== inx, Innexin in Daphnia magna ==

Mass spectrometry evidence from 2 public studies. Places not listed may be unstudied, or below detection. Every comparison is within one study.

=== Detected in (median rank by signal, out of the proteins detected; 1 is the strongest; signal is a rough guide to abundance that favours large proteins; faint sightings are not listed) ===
- gut  no. 1000 of 5000 (1 study)
- whole body  no. 1100 of 4400 (1 study)
- whole organism  no. 1500 of 2300 (1 study)